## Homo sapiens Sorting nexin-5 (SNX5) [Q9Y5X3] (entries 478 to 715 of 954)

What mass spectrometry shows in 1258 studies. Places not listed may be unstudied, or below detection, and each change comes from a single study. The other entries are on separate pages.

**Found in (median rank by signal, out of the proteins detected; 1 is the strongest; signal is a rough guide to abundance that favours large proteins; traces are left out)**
- PANC-1 and stellate cell co-culture — rank 1200 of 2200 (1 study)
- ileum — rank 1500 of 3500 (1 study)
- perirhinal cortex — rank 1800 of 4900 (1 study)
- adipocytes — rank 1500 of 3700 (2 studies, 1400 to 1700)
- SW48 cells — rank 1500 of 3400 (1 study)
- medulla oblongata — rank 1400 of 2900 (1 study)
- tumor interstitial fluid — rank 1200 of 2200 (1 study)
- iPSC-derived cardiac cells — rank 2100 of 6800 (1 study)
- HFF-1 cells (Homo sapiens with Monkeypox virus) — rank 1400 of 3000 (1 study)
- kidney organoids — rank 1600 of 3800 (2 studies, 1500 to 1600)
- ChiPS4 cells — rank 1600 of 3900 (1 study)
- H4 neuroglioma cells — rank 1500 of 3500 (1 study)
- iPS cells — rank 1600 of 3800 (4 studies, 1500 to 1600)
- colorectal cancer organoids — rank 2000 of 6200 (3 studies, 740 to 3000)
- urinary bladder — rank 1700 of 4600 (1 study)
- SCC61 cells — rank 1500 of 3300 (1 study)
- enteroids — rank 2000 of 6300 (1 study)
- cortical organoids — rank 1800 of 4900 (4 studies, 1400 to 2500)
- LGG275 astrocytoma cells — rank 1900 of 5300 (1 study)
- frontal cortex — rank 1600 of 3900 (4 studies, 1100 to 1800)
- bone marrow mesenchymal stromal cells — rank 2000 of 5800 (1 study)
- Hep3B2.1-7 cells — rank 2100 of 6600 (1 study)
- HK-2 cells (Homo sapiens with Severe acute respiratory syndrome coronavirus 2) — rank 1700 of 4300 (1 study)
- endothelial colony forming cells — rank 2400 of 8300 (1 study)
- bone marrow leukemic blasts — rank 1200 of 2200 (1 study)
- CD4+CCR6+ T cells — rank 1800 of 5000 (1 study)
- white matter — rank 1900 of 5200 (2 studies, 1700 to 2000)
- A549 cells (Homo sapiens with Severe acute respiratory syndrome coronavirus 2) — rank 1600 of 4100 (4 studies, 710 to 1700)
- AMO-1 cells — rank 1600 of 3900 (2 studies, 930 to 2300)
- PEER cells — rank 1500 of 3400 (1 study)
- motor cortex — rank 1400 of 3000 (1 study)
- colorectal tumor — rank 1600 of 4000 (5 studies, 1200 to 2100)
- SK-N-BE(2) cells (Homo sapiens with Human alphaherpesvirus 3) — rank 2000 of 5600 (1 study)
- bone marrow mesenchymal stem cells — rank 1900 of 5500 (2 studies, 1600 to 2300)
- middle temporal gyrus — rank 1500 of 3200 (1 study)
- mammary xenograft tumor (Homo sapiens with Mus musculus) — rank 2400 of 8100 (1 study)
- SCC13 cells — rank 1700 of 4400 (1 study)
- colon — rank 1700 of 4400 (6 studies, 1500 to 2400)
- HFF-1 cells — rank 1800 of 4700 (4 studies, 1500 to 2800)
- left ventricle — rank 1900 of 5000 (5 studies, 1500 to 2200)
- pancreatic tumor stroma — rank 1200 of 1900 (1 study)
- MDA-MB-231 cells — rank 1900 of 5100 (27 studies, middle half 1600 to 2500)
- duodenum — rank 1000 of 1500 (1 study)
- 22Rv1 cells — rank 1900 of 5200 (7 studies, 830 to 2400)
- BT-474 cells — rank 2000 of 5800 (4 studies, 1100 to 2800)
- sensorimotor cortex — rank 1500 of 3200 (1 study)
- outer annulus fibrosus — rank 1000 of 1500 (1 study)
- SW480 and SW620 cells — rank 1600 of 3700 (1 study)
- patient-derived glioblastoma cells — rank 1700 of 4100 (1 study)
- THP-1 cells (Homo sapiens with Mycobacterium marinum) — rank 1500 of 3100 (1 study)
- JHOC-5 cells — rank 2200 of 6900 (2 studies, 2000 to 2500)
- glomerulus — rank 1200 of 1900 (3 studies, 860 to 1400)
- Calu-3 cells — rank 2300 of 7400 (2 studies, 2100 to 2500)
- hippocampus — rank 1700 of 4200 (3 studies, 1200 to 2000)
- HCT-15 cells — rank 2100 of 5900 (2 studies, 1600 to 2600)
- iPSC-derived neuronal cells — rank 2300 of 7600 (1 study)
- blood platelets — rank 1400 of 2600 (2 studies, 1300 to 1400)
- placental villi — rank 1500 of 3200 (1 study)
- HCA2 fibroblasts — rank 1200 of 2000 (1 study)
- brainstem — rank 1700 of 4000 (1 study)
- ECRF24 cells — rank 1600 of 3300 (1 study)
- NCH82 cells — rank 1400 of 2600 (1 study)
- HUVEC — rank 2300 of 7500 (4 studies, 1700 to 2800)
- brain microvascular endothelial cells — rank 1900 of 5100 (4 studies, 1400 to 2300)
- CA1 region of hippocampus — rank 2000 of 5300 (1 study)
- RPTEC/TERT1 cells — rank 1600 of 3300 (2 studies, 1500 to 1600)
- pancreatic β-like cell spheroids — rank 1300 of 2400 (1 study)
- limbal epithelial stem cells — rank 1700 of 4100 (1 study)
- cancer-associated fibroblasts — rank 2200 of 6700 (2 studies, 2100 to 2400)
- brown adipocytes — rank 1500 of 3100 (1 study)
- colon organoids — rank 1600 of 3300 (3 studies, 1200 to 2200)
- astrocytes (Homo sapiens with Human immunodeficiency virus 1 with Severe acute respiratory syndrome coronavirus 2) — rank 2000 of 5600 (1 study)
- VL-17A cells — rank 2200 of 6100 (1 study)
- prostate tumor orthograft (Homo sapiens with Mus musculus) — rank 1500 of 3000 (1 study)
- blastocyst — rank 2100 of 5800 (1 study)
- A549 cells (Homo sapiens with Human adenovirus C serotype 5) — rank 2100 of 5600 (1 study)
- prostate — rank 1400 of 2500 (3 studies, 1400 to 1800)
- hepatocyte spheroids — rank 1600 of 3400 (2 studies, 1300 to 1900)
- valve interstitial cells — rank 2400 of 7600 (1 study)
- MEG-01 cells — rank 2400 of 7300 (2 studies, 1200 to 3500)
- ALL-SIL cells — rank 1600 of 3300 (1 study)
- MFM223 and MDA-MB-231 cells — rank 2300 of 6900 (1 study)
- pancreatic cancer cells — rank 2200 of 6300 (3 studies, 1400 to 2400)
- SU-DIPGXIII cells — rank 1400 of 2600 (1 study)
- endometrium — rank 1800 of 4000 (1 study)
- granulosa cells — rank 2100 of 5700 (1 study)
- brain organoids (Homo sapiens with Oropouche virus) — rank 2000 of 5200 (1 study)
- HD-MB03 cells — rank 1800 of 4300 (2 studies, 1700 to 1900)
- mural thrombus — rank 1200 of 1700 (1 study)
- astrocytes (Homo sapiens with Severe acute respiratory syndrome coronavirus 2) — rank 2100 of 5600 (1 study)
- MOLT-16 cells — rank 1600 of 3400 (1 study)
- cerebellum — rank 1700 of 3700 (5 studies, 1500 to 2400)
- prefrontal cortex — rank 2600 of 8500 (1 study)
- heart — rank 1700 of 3500 (4 studies, 980 to 2100)
- OVCAR-3 cells — rank 2600 of 8700 (2 studies, 1300 to 4000)
- OV81.2 cells — rank 2400 of 7200 (1 study)
- iPSC-derived astrocytes — rank 2400 of 6900 (3 studies, 1900 to 2700)
- ES-2 cells — rank 2000 of 4800 (1 study)
- HUVEC-CS cells — rank 2200 of 5900 (1 study)
- HGEK-16 gingival keratinocytes (Homo sapiens with Aggregatibacter aphrophilus) — rank 1600 of 3300 (1 study)
- pancreatic neuroendocrine neoplasm — rank 2400 of 7000 (1 study)
- iPSC-derived midbrain dopaminergic neurons — rank 2400 of 6800 (2 studies, 2100 to 2700)
- acute myeloid leukemia cells — rank 1900 of 4300 (1 study)
- HSB-2 cells — rank 1700 of 3300 (1 study)
- placenta barrier model — rank 2400 of 7000 (1 study)
- memory T cells — rank 2100 of 5500 (1 study)
- olfactory bulb — rank 1600 of 3000 (2 studies, 1400 to 1800)
- MUTZ-3 cells — rank 1900 of 4200 (1 study)
- PL45 cells — rank 1400 of 2500 (1 study)
- NCI-H1975 cells — rank 2100 of 5500 (2 studies, 1800 to 2500)
- fibroblasts (Homo sapiens with Murine respirovirus) — rank 2500 of 7300 (1 study)
- intestinal organoid monolayers (Homo sapiens with microbial community) — rank 2300 of 6300 (1 study)
- skin fibroblasts — rank 1800 of 4100 (9 studies, middle half 1400 to 2100)
- colorectal adenoma — rank 2100 of 5200 (2 studies, 1700 to 2500)
- right atrial appendage — rank 1800 of 3900 (1 study)
- AGS cells — rank 2100 of 5300 (3 studies, 1300 to 2500)
- myocardium — rank 2300 of 6000 (1 study)
- NUGC cells — rank 1400 of 2200 (1 study)
- organotypic epidermis — rank 2400 of 6700 (1 study)
- Expi293F cells — rank 1700 of 3400 (1 study)
- RD cells — rank 2600 of 7700 (2 studies, 1800 to 3400)
- regulatory T cells — rank 1600 of 3100 (1 study)
- MO3.13 cells — rank 1500 of 2600 (2 studies, 890 to 2100)
- Caki-2 cells — rank 1700 of 3300 (1 study)
- OE33 cells — rank 2200 of 5500 (1 study)
- fibroblasts — rank 2400 of 6800 (5 studies, 1300 to 3600)
- aortic endothelial cells — rank 2300 of 6100 (2 studies, 1800 to 2800)
- skeletal muscle — rank 1700 of 3200 (5 studies, 1300 to 2000)
- Capan-2 cells — rank 1500 of 2400 (3 studies, 1200 to 1600)
- hippocampal graft (Homo sapiens with Mus musculus) — rank 2600 of 7600 (1 study)
- MKN45 cells — rank 1500 of 2400 (1 study)
- BxPC-3 cells — rank 1700 of 3400 (2 studies)
- BT12 cells — rank 1400 of 2400 (1 study)
- OVSAHO cells — rank 2100 of 5000 (1 study)
- LOUCY cells — rank 1800 of 3600 (1 study)
- NCI-H292 cells — rank 2300 of 6000 (1 study)
- NLF cells — rank 1800 of 3600 (1 study)
- iPSC-derived podocytes — rank 1700 of 3400 (1 study)
- astrocytes — rank 2200 of 5600 (1 study)
- carotid artery — rank 1400 of 2200 (1 study)
- TIG-3 cells — rank 2500 of 6700 (1 study)
- stem cell-derived islets — rank 2100 of 4700 (1 study)
- PC-3 cells — rank 2400 of 6600 (8 studies, middle half 2200 to 3100)
- keratinocytes — rank 1900 of 4100 (6 studies, 840 to 2800)
- medulloblastoma — rank 2600 of 7700 (2 studies, 2400 to 2900)
- sperm — rank 2100 of 5000 (4 studies, 1200 to 3400)
- muscle-tendon tissue — rank 1700 of 3000 (1 study)
- jejunal enteroids — rank 2500 of 6700 (1 study)
- liver endothelial cells — rank 2800 of 8400 (1 study)
- left atrial appendage — rank 1400 of 2200 (1 study)
- HepAD38 cells — rank 2000 of 4400 (1 study)
- dermal lymphatic endothelial cells — rank 2100 of 4600 (1 study)
- diffuse intrinsic pontine glioma cells — rank 1800 of 3300 (1 study)
- HGEK-16 gingival keratinocytes — rank 1700 of 3100 (1 study)
- brain endothelial cells — rank 2800 of 8500 (1 study)
- K029A cells — rank 2500 of 6600 (1 study)
- NIH:OVCAR-3 cells — rank 2200 of 4900 (1 study)
- NBL-S cells — rank 1900 of 3900 (1 study)
- neuroepithelial stem cells — rank 1800 of 3200 (1 study)
- MCF7-TR cells — rank 1700 of 3100 (1 study)
- Caki-1 cells — rank 1800 of 3400 (1 study)
- ascending colon — rank 1500 of 2300 (1 study)
- HGEK-16 gingival keratinocytes (Homo sapiens with Aggregatibacter aphrophilus with Aggregatibacter actinomycetemcomitans) — rank 1800 of 3300 (1 study)
- SH-SY5Y cells — rank 2700 of 7500 (12 studies, middle half 2000 to 3000)
- intestinal epithelial cell monolayers — rank 2300 of 5500 (1 study)
- olfactory mucosa — rank 1800 of 3300 (1 study)
- Purkinje cells — rank 1800 of 3400 (1 study)
- RCC4 cells — rank 2500 of 6300 (1 study)
- premotor cortex — rank 1900 of 3700 (1 study)
- double-positive cells — rank 2400 of 5800 (1 study)
- brainstem organoids — rank 1700 of 3000 (1 study)
- trigeminal ganglion — rank 1500 of 2300 (1 study)
- pancreatic tumor epithelium — rank 1800 of 3200 (1 study)
- LUHMES cells — rank 2200 of 4700 (2 studies, 2100 to 2300)
- WI-38 cells — rank 1600 of 2500 (1 study)
- small airway — rank 1600 of 2600 (1 study)
- pancreas — rank 1600 of 2600 (5 studies, 1100 to 1700)
- Tig120 fibroblasts — rank 1900 of 3500 (1 study)
- medulloblastoma tumor — rank 2900 of 8300 (1 study)
- pluripotent stem cells — rank 2400 of 5600 (1 study)
- iPSC-derived cortical neurons — rank 2400 of 5500 (2 studies, 1900 to 2800)
- DAOY cells — rank 2500 of 5900 (2 studies, 2300 to 2700)
- naive T cells — rank 2400 of 5400 (1 study)
- PC-3 and PC-3M cells — rank 1600 of 2600 (1 study)
- tumor pericytes — rank 2400 of 5600 (1 study)
- 143B cells — rank 2200 of 4500 (1 study)
- paraganglioma — rank 1900 of 3500 (1 study)
- occipital artery — rank 2100 of 4200 (1 study)
- HMC3 cells — rank 2900 of 8100 (2 studies, 1600 to 4200)
- induced hepatocytes — rank 2500 of 5900 (1 study)
- left ventricle myocardium — rank 1700 of 2700 (1 study)
- kidney endothelial cells — rank 3000 of 8500 (1 study)
- cardiac endothelial cells — rank 3000 of 8400 (1 study)
- NCI-H838 cells — rank 1800 of 3100 (1 study)
- RD cells (Homo sapiens with Enterovirus A71) — rank 1700 of 2600 (1 study)
- dentate gyrus — rank 2300 of 4900 (1 study)
- intrahepatic cholangiocarcinoma cell lines — rank 1700 of 2700 (1 study)
- conventional CD4+ T cells — rank 1800 of 3000 (1 study)
- SU.86.86 cells — rank 2900 of 7900 (1 study)
- PeTa cells — rank 2000 of 3700 (1 study)
- HMEC-1 cells — rank 1900 of 3300 (1 study)
- activated CD4+ T cells — rank 1900 of 3400 (1 study)
- myotubes — rank 2300 of 4800 (1 study)
- induced neurons — rank 2900 of 7600 (3 studies, 2900 to 3100)
- ACHN cells — rank 1900 of 3400 (1 study)
- coronary artery smooth muscle cells — rank 2000 of 3600 (2 studies, 1400 to 2600)
- cytotrophoblast progenitor cells — rank 1800 of 2900 (1 study)
- craniopharyngioma — rank 2000 of 3600 (1 study)
- occipital cortex — rank 2100 of 3800 (1 study)
- esophageal epithelium — rank 1700 of 2500 (1 study)
- RPE1 cells — rank 2300 of 4600 (3 studies, 1400 to 2400)
- myospheres — rank 1700 of 2500 (1 study)
- HepaRG cells — rank 1700 of 2400 (1 study)
- BJ fibroblasts — rank 1700 of 2500 (1 study)
- IMR-90 cells — rank 2900 of 7500 (1 study)
- CD3+ T cells — rank 1900 of 3100 (1 study)
- alveolar type 2 epithelial cells — rank 1700 of 2600 (1 study)
- aortic smooth muscle cells — rank 2500 of 5300 (1 study)
- jejunal mucosa — rank 2700 of 6400 (1 study)
- bronchial epithelial cells — rank 2500 of 5500 (1 study)
- SaOS-2 cells — rank 2500 of 5400 (2 studies, 1800 to 3200)
- WaGa cells (Homo sapiens with Merkel cell polyomavirus) — rank 2200 of 4200 (1 study)
- HFF-1 cells (Homo sapiens with Human betaherpesvirus 5) — rank 2500 of 5100 (1 study)
- lung endothelial cells — rank 3200 of 8500 (1 study)
- coronary artery endothelial cells — rank 2400 of 4800 (2 studies, 2100 to 2700)
- iPSC-derived neural cells — rank 3200 of 8300 (1 study)
- teratoma — rank 2000 of 3400 (1 study)
- SQ20B cells — rank 2000 of 3200 (1 study)
- myoblasts (Homo sapiens with Zika virus) — rank 2000 of 3300 (1 study)
- Hs 766T cells — rank 1800 of 2700 (1 study)
- HGEK-16 gingival keratinocytes (Homo sapiens with Aggregatibacter actinomycetemcomitans) — rank 2000 of 3300 (1 study)
- 3D bone model — rank 2000 of 3300 (1 study)
- iPSC-derived endothelial cells — rank 2900 of 6700 (1 study)
- endothelial cells — rank 2300 of 4300 (1 study)
- skeletal muscle fibers — rank 2000 of 3200 (1 study)
- cardiac fibroblasts — rank 2200 of 3900 (1 study)
- KGN cells — rank 2400 of 4600 (2 studies, 2200 to 2700)
- blood — rank 2100 of 3400 (1 study)